Fatty acids, ceramides and phosphatidylinositols in NIST SRM 1950 pooled human plasma, negative-ion LC-MS

The NIST SRM 1950 reference material is human plasma pooled from 100 fasting donors, anticoagulated with lithium heparin and certified for many metabolites. Here its lipid extract was separated by reversed-phase UHPLC and detected by QTOF mass spectrometry in negative ion mode, which favours free fatty acids, ceramides and inositol phospholipids.

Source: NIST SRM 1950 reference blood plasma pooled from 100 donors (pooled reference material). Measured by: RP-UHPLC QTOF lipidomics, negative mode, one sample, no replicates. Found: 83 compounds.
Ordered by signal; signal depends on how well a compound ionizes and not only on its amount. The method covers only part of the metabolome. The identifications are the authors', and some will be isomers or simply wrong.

| Rank | Name |
| --- | --- |
| 1 | FA 18:1 |
| 2 | FA 16:0 |
| 3 | FA 18:2 |
| 4 | FA 18:0 |
| 5 | Cer 18:1;O2/24:0 |
| 6 | FA 16:1 |
| 7 | Cer 18:1;O2/26:1 |
| 8 | Cer 18:2;O2/24:0 |
| 9 | FA 20:4 |
| 10 | PI 18:0_20:4 |
| 11 | FA 18:3 |
| 12 | Cer 18:1;O2/22:0 |
| 13 | Cer 18:1;O2/23:0 |
| 14 | FA 17:0 |
| 15 | FA 14:0 |
| 16 | FA 22:6 |
| 17 | Cer 19:1;O2/24:0 |
| 18 | PI 18:1_18:1 |
| 19 | FA 20:3 |
| 20 | Cer 18:1;O2/25:0 |
| 21 | FA 20:1 |
| 22 | Cer 18:2;O2/22:0 |
| 23 | Cer 40:2;O2 |
| 24 | FA 20:2 |
| 25 | Cer 18:1;O2/24:1 |
| 26 | Cer 18:2;O2/23:0 |
| 27 | Cer 18:1;O2/23:1 |
| 28 | FA 22:5 |
| 29 | FA 17:1 |
| 30 | Cer 18:0;O2/24:0 |
| 31 | Cer 18:1;O2/16:0 |
| 32 | Cer 18:0;O2/24:1 |
| 33 | FA 22:4 |
| 34 | Cer 18:1;O2/20:0 |
| 35 | Cer 18:0;O2/22:0 |
| 36 | PI 16:0_18:1 |
| 37 | PI 18:1_16:0 |
| 38 | PI 16:0_18:2 |
| 39 | PI 16:0_20:4 |
| 40 | PI 18:0_20:3 |
| 41 | FA 20:5 |
| 42 | PI 18:0_18:1 |
| 43 | FA 24:0 |
| 44 | Cer 20:1;O2/24:0 |
| 45 | FA 15:0 |
| 46 | Cer 18:0;O2/23:0 |
| 47 | Cer 18:1;O2/18:0 |
| 48 | Cer 44:1;O2 |
| 49 | FA 14:1 |
| 50 | FA 20:0 |
| 51 | FA 19:1 |
| 52 | FA 24:1 |
| 53 | PI 18:1_20:4 |
| 54 | PI 16:0_20:3 |
| 55 | FA 26:0 |
| 56 | PI 18:0_18:2 |
| 57 | Cer 18:1;O2/25:1 |
| 58 | Cer 18:0;O2/16:0 |
| 59 | PI 18:0_22:6 |
| 60 | PI 38:5 |
| 61 | FA 22:0 |
| 62 | PI 18:1/18:2 |
| 63 | FA 23:0 |
| 64 | FA 22:1 |
| 65 | Cer 18:1;O2/16:1 |
| 66 | PI 18:0_22:5 |
| 67 | Cer 18:0;O2/18:0 |
| 68 | FA 16:2 |
| 69 | PI 16:0_16:1 |
| 70 | Cer 18:0;O2/25:0 |
| 71 | FA 19:0 |
| 72 | FA 22:3 |
| 73 | Cer 18:1;O2/20:1 |
| 74 | PI 38:6 |
| 75 | LPI 18:0 |
| 76 | PI 32:0 |
| 77 | FA 22:2 |
| 78 | Cer 22:1;O2/24:0 |
| 79 | LPI 18:1 |
| 80 | FA 16:3 |
| 81 | LPI 18:2 |
| 82 | LPI 20:4 |
| 83 | LPI 16:0 |

Free oleic, palmitic and linoleic acids give the strongest signals, with stearic and palmitoleic acids next. Ceramides with 24:0, 26:1 and 22:0 acyl chains are the most prominent sphingolipids, and stearoyl-arachidonoyl phosphatidylinositol heads its class.